## EIF3L Eukaryotic translation initiation factor 3 subunit L, Sus scrofa

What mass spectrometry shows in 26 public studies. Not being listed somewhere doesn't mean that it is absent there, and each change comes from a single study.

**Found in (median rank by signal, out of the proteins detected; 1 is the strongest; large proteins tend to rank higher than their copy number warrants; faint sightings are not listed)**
stomach fundus; #240 of 2400 (1 study)
anterior pituitary cells; #640 of 6400 (1 study)
endometrium; #580 of 5100 (1 study)
pituitary gland; #870 of 6400 (1 study)
IPEC-J2 cells; #510 of 2000 (1 study)
IPEC-J2 cells (Sus scrofa with Salmonella enterica); #550 of 2100 (1 study)
peripheral blood mononuclear cells; #660 of 2800 (1 study)
pancreas; #960 of 6000 (1 study)
liver; #940 of 5600 (1 study)
duodenum; #900 of 3500 (1 study)
kidney; #880 of 3300 (1 study)
stomach pylorus; #860 of 3000 (1 study)
airway leukocytes; #780 of 2400 (1 study)
distal colon; #910 of 3200 (1 study)
ileum; #960 of 3300 (1 study)
breast; #830 of 2200 (1 study)
jejunum (Sus scrofa domesticus with Porcine epidemic diarrhea virus); #640 of 1300 (1 study)
lung upper lobe; #970 of 2900 (1 study)
left atrium; #1300 of 5200 (1 study)
right atrium; #1300 of 5200 (1 study)
lung lower lobe; #1100 of 3200 (1 study)
granulosa cells; #1100 of 3700 (2 studies, 1100 to 1200)
artery; #870 of 2100 (1 study)
proximal colon; #1100 of 3500 (1 study)
lung; #1300 of 4200 (2 studies, 990 to 1600)
lung; #1400 of 4600 (1 study)
left ventricle; #1500 of 5000 (1 study)
right ventricle; #1600 of 5000 (1 study)
longissimus dorsi muscle; #1600 of 5100 (1 study)
cecum; #1300 of 3500 (1 study)
jejunum; #830 of 1300 (1 study)
oocytes; #1100 of 1700 (1 study)
vocal fold; #1000 of 1600 (1 study)
heart; #1400 of 2400 (1 study)
caudate nucleus; #2100 of 5100 (1 study)
skeletal muscle; #1700 of 3000 (1 study)
cerebral cortex; #2100 of 4600 (1 study)
jejunum; #1900 of 3500 (1 study)
heart left ventricle; #2000 of 3500 (1 study)

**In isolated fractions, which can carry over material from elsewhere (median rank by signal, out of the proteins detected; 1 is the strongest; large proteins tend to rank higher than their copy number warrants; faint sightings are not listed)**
liver, microsomes; #380 of 1800 (1 study)

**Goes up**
PEDV infection vs uninfected control [jejunum of 7-day-old piglets]: 1.6-fold (n=7)